## MGAL_10B005038 Syntenin-1, Mytilus galloprovincialis [A0A8B6GFB3]

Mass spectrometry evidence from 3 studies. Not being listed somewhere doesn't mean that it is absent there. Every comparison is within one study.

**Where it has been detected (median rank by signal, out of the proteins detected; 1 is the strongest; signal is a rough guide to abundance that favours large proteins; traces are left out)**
hemocytes: no. 550 of 1100 (1 study)
oocytes: no. 1000 of 2700 (1 study)
gill: no. 1700 of 3600 (1 study)